CDSN – Corneodesmosin in Homo sapiens

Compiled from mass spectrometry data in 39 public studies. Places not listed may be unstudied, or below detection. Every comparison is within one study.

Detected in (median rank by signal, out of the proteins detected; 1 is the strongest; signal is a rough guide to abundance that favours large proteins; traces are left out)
- stratum corneum	no. 66 of 1800 (2 studies, 59 to 74)
- skin epidermis	no. 34 of 240 (1 study)
- sweat	no. 84 of 920 (2 studies, 79 to 89)
- epidermis of skin equivalent	no. 200 of 3700 (1 study)
- fingerprint skin	no. 28 of 57 (1 study)
- skin dermal-epidermal junction	no. 290 of 920 (1 study)
- outer foreskin	no. 260 of 600 (1 study)
- epidermis	no. 380 of 1000 (3 studies, 100 to 680)
- skin	no. 540 of 2000 (13 studies, middle half 250 to 1000)
- melanoma	no. 950 of 6100 (2 studies, 460 to 1400)
- inner foreskin	no. 320 of 580 (1 study)
- saliva	no. 430 of 820 (3 studies, 370 to 520)
- gingival crevicular fluid (Homo sapiens with microbial community)	no. 1300 of 2500 (1 study)
- organotypic epidermis	no. 2200 of 6700 (1 study)
- municipal wastewater influent (microbial community with Homo sapiens)	no. 2800 of 9000 (1 study)
- keratinocytes	no. 2400 of 4900 (1 study)
- skin organoid epidermis	no. 2900 of 7100 (1 study)
- head and neck squamous cell carcinoma tumor	no. 3700 of 9200 (1 study)
- A431 cells	no. 3000 of 4400 (1 study)

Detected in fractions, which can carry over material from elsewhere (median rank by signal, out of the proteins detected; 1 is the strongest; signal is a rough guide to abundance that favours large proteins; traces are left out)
- skin, amyloid fibril extract	no. 94 of 1900 (1 study)
- wound fluid, peptide fraction (<30 kDa filtrate)	no. 190 of 840 (1 study)
- skin, soluble ECM extract	no. 180 of 700 (1 study)

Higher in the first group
- skin tape strips from adults with moderate-to-severe atopic dermatitis, abrocitinib arm | abrocitinib 4 weeks vs before treatment, lesional skin | 2.1x (n=11)

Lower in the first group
- laser-microdissected inner epidermis (excluding stratum corneum) of human skin biopsies | lesional psoriasis skin vs healthy control skin | 2.1x (n=8)
- full-thickness skin biopsies from leg wounds of healthy older adults | 2 days after wounding vs 1 day after wounding | 1.9x (n=14)
- full-thickness skin biopsies from leg wounds of healthy older adults | 7 days after wounding vs 1 day after wounding | 1.7x (n=14)